# Rattus norvegicus Ddx27, Probable ATP-dependent RNA helicase DDX27

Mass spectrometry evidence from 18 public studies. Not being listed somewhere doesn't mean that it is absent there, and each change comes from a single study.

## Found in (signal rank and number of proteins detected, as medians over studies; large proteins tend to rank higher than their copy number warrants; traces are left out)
- heart primordium — rank 790 of 7200 (1 study)
- INS-1 cells — rank 940 of 5000 (1 study)
- primitive heart tube — rank 1200 of 7100 (1 study)
- R28 cells — rank 1500 of 4200 (1 study)
- RCS cells — rank 1400 of 3400 (1 study)
- oligodendrocyte precursor cells — rank 1700 of 3400 (1 study)
- INS-1E cells — rank 2700 of 6300 (2 studies, 1500 to 4000)
- bone marrow mesenchymal stromal cells — rank 3000 of 7300 (1 study)
- prostate — rank 2300 of 3900 (1 study)
- astrocytes — rank 2300 of 3700 (1 study)
- atrial cardiomyocytes — rank 2700 of 4400 (1 study)
- NR8383 cells — rank 3400 of 6000 (1 study)
- heart — rank 3600 of 6700 (1 study)
- cardiomyocytes — rank 3800 of 5500 (1 study)

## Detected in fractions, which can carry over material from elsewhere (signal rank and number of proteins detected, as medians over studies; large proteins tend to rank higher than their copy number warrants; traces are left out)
- INS-1E cells, nucleus — rank 850 of 9300 (1 study)

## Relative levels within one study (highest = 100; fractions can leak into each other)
- fractions of INS-1E cells: nucleus 100, whole 8, membranes 3, cytoplasm 1

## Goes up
- colonic epithelial cells isolated from male Wistar Munich rats; bile acid diet (1% w/w, 10 days) vs control diet: 1.3-fold (n=5)
- neonatal rat ventricular myocytes in culture; Tbx18 transduction vs GFP transduction: 1.4-fold (n=5)

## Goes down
- membrane-enriched fraction of rat L6 myoblast cell line differentiated into myotubes; 7-day myotubes vs undifferentiated myoblasts: 1.4-fold (n=3)

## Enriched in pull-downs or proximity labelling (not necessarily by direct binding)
- streptavidin pull-downs of biotinylated proteins from neonatal rat ventricular cardiomyocytes expressing BioID2; Cypher-BioID2 pull-down vs BioID2 alone: 4.3-fold (n=3)

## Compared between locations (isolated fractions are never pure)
- Rattus norvegicus INS-1E cells; cytoplasm vs total lysate: 8-fold lower (n=3)
- Rattus norvegicus INS-1E cells; membrane fraction vs total lysate: 2.7-fold lower (n=3)
- Rattus norvegicus INS-1E cells; nucleus vs total lysate: 12-fold higher (n=3)